== Schizosaccharomyces pombe Large ribosomal subunit protein eL22 (rpl22) ==

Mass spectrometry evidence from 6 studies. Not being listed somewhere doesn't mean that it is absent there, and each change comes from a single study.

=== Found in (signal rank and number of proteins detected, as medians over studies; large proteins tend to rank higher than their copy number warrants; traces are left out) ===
- cultured cells; #170 of 1800 (4 studies, 95 to 570)

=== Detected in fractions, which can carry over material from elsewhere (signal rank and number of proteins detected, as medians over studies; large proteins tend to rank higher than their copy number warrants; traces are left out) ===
- cultured cells, culture medium; #340 of 2800 (1 study)

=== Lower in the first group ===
- Schizosaccharomyces pombe whole-cell lysates; phosphate-free medium for 4 h vs before starvation: 1.4x
- Schizosaccharomyces pombe whole-cell lysates; phosphate-free medium for 8 h vs before starvation: 2.5x
- Schizosaccharomyces pombe whole-cell lysates; phosphate-free medium for 12 h vs before starvation: 3.4x
- Schizosaccharomyces pombe whole-cell lysates; phosphate-free medium for 24 h vs before starvation: 4.7x
- culture medium of Schizosaccharomyces pombe cells grown in defined synthetic medium for 12 h; phosphate starvation for 12 h vs phosphate-replete medium: 1.6x (n=3)